# ben – Ubiquitin-conjugating enzyme E2 N, Drosophila melanogaster [P35128]

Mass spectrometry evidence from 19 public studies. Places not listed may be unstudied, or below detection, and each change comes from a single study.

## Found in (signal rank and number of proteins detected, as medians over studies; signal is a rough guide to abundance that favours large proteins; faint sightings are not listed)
preblastoderm embryo extract  rank 160 of 2500 (1 study)
head  rank 650 of 4600 (4 studies, 440 to 1100)
midgut  rank 560 of 1900 (2 studies, 500 to 610)
larva  rank 1000 of 5100 (2 studies, 480 to 1600)
prepupa  rank 1200 of 6900 (1 study)
whole body  rank 910 of 3100 (3 studies, 620 to 1100)
S2 cells (Drosophila melanogaster with Cricket paralysis virus)  rank 620 of 1400 (1 study)
S2 cells  rank 630 of 1400 (1 study)
flight muscle  rank 980 of 2200 (1 study)
testis  rank 1600 of 5700 (1 study)
S2R+ cells  rank 1400 of 4200 (1 study)

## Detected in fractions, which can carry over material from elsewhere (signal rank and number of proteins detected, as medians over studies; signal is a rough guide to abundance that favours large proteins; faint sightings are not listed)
L2-4 cells, cytoplasm  rank 330 of 3300 (1 study)
L2-4 cells, membranes  rank 440 of 3900 (1 study)
L2-4 cells, soluble nuclear extract  rank 570 of 3800 (1 study)
S2 cells, lipid droplets  rank 660 of 4100 (1 study)
brain, mitochondria  rank 500 of 2000 (1 study)
L2-4 cells, chromatin  rank 910 of 3400 (1 study)

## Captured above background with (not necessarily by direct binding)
anti-GFP pull-downs from 0-2 hour old Drosophila melanogaster embryos; GFP-Muskelin pull-down vs non-transgenic control pull-down: quantified only in GFP-Muskelin (n=2)